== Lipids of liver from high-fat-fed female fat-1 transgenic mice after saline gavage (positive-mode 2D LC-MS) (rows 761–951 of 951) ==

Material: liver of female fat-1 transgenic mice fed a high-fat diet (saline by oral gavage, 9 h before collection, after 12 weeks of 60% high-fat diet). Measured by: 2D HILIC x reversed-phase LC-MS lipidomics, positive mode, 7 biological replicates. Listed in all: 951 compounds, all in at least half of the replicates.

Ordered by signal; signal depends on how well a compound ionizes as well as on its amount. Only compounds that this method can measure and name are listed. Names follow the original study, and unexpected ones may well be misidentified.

PE 18:1COOH_18:0; SM 60:2;O3; PE 6:0;COOH_18:0; MG 15:2; Cer 20:0;O2/18:0; PE 17:2COOH_16:0; HexCer 18:1;O2/23:1; SM 54:2;O3; PC 38:0; TG P-65:20; PFAA 20:1; PI 20:4_19:0; Hex2Cer 30:4;O2; WE O-19:3; PE 16:0_18:3; HexCer 18:0;O2/22:0;O; PC O-36:2; TG O-59:17; PC 34:5; PC 18:0_20:3; PE P-18:2_22:6.
PE O-18:0_18:1; PC 5:0;COOH_22:1; LPC 20:0; Cer 18:1;O2/22:3; PC 16:0_15:1COOH; PC 42:1; NAE 19:4; DG 16:3_22:6; TG 14:0_18:2_20:5;O3; PC 26:2;CHO; Hex2Cer 18:1;O2/22:0; PC 30:3;CHO; PI 36:4; LPC 24:1; PE 20:4_15:0; PE 20:1_22:4; PE 19:1_18:1; DG 18:0_20:4; TG 22:6_36:6; SM 38:0;O3; PA 17:0_18:1.
PC 37:5;COOH; PE 20:3CHO_16:0; BMP 20:4_22:4; PE P-19:0_20:4; Hex2Cer 18:1;O2/24:1; PE O-18:0_20:1; Hex2Cer 18:1;O2/16:0; DG O-20:3; TG 6:0_20:3_30:0; PC O-38:10; TG 20:3_34:0; PC 44:5; PC 16:0_20:1; SM 36:3;O2; PE 18:0_22:3; BMP 22:4_22:6; HexCer 18:0;O2/24:1;O; BMP 18:1_20:3; PE P-18:0_20:1; PE P-20:1_22:6; PFAA 17:3.
SM 44:3;O2; DG 20:1_20:3; CAR 20:0; TG O-61:16; PC 37:1; PE 40:8COOH; PG 18:2_22:6; PC 32:3; PE P-18:0_16:0; PC O-18:1_16:0; PE P-18:1_20:1; PC 38:4;CHO; DG 18:0_18:3; MG O-12:0; PE 20:1_20:1; PC O-36:5; PC 16:0_22:6;COOH; PC 33:5;CHO; PE 16:0_20:4CHO; PE O-34:0; PI 38:4.
Cer 24:0;O2; PC 34:3;CHO; HexCer 18:1;O2/25:1; NAE 18:2; PE 9:1;COOH_18:1; MG O-19:2; PI 18:1_18:2; PE P-18:0_22:3; PC 38:0;COOH; PE P-16:0_16:0; HexCer 40:4;O2; BMP 16:1_22:6; PC 38:6;CHO; HexCer 17:1;O3; PG 22:6_16:0; SM 18:1;O2/22:3; HexCer 38:4;O2; PE P-18:0_24:4; PE 18:2_15:0; CAR 13:1; TG 20:3_18:0_18:0.
PC 25:1;CHO; PE P-18:3_20:1; NAE 18:0; DG 42:5; PE 14:0_18:2; PE 44:10; PC 22:0; PC 36:4;CHO; BMP 20:5_22:6; PE 40:4; OAHFA 54:13; PE P-20:4_22:4; TG 16:0_18:1_20:5; PE P-18:3_18:1; TG O-30:3_3:0_3:0; PC 33:3;COOH; PC 34:1; PE 22:6_22:6; HexCer 44:4;O2; PC 40:8;COOH; LPC 26:0.
PE 43:9;COOH; Hex2Cer 18:1;O2/18:0; PC O-18:1_18:1; WE O-18:2; SHexCer 37:3;O2; NAE 12:0; DG 16:0_18:3; PS 18:1_20:1; SHexCer 37:5;O2; PC 16:1_16:0; PC 18:0_18:0; PC 42:0; LPE 19:1; HexCer 18:1;O2/24:1;O; PI 40:9; PE P-41:12; HexCer 18:0;O2/23:0;O; HexCer 18:0;O2/24:2;O; PC 18:1_22:1; SHexCer 37:6;O2; PE P-18:1_22:4.
Cer 18:3;O/18:0; SM 36:1;O3; MGDG O-16:0_20:1; HexCer 42:4;O3; PE 22:4_22:6; PC 39:2; HexCer 19:2;O2/24:0; PI 36:5; PE P-18:0_24:6; DG O-47:13; PC 18:1_24:1; LPE 24:4; PC 39:1; MGDG 16:0_16:0; Sphingosine; PE P-16:0_16:1; MGDG 16:0_16:1; SHexCer 37:4;O2; PC 40:1; PC O-43:10; PE P-17:0_18:1.
PC 41:2; TG 18:3_32:0; NAE 24:0; MGDG 16:0_18:0; MGDG 16:0_18:1; PS 18:1_19:0; LPE 20:2; WE O-23:1; PC 41:1; PC O-20:0_16:0; PE P-16:0_20:0; LPE P-18:0; PC 24:0_18:1; PE 22:5_22:6; Cer 18:0;O2/22:0;O; DG 29:7; TG 22:6_36:4; PE P-18:1_22:1; PC 20:1_22:4; TG 16:0_18:2_18:2; TG O-43:13.
PE P-18:0_22:1; HexCer 18:1;O2/21:1.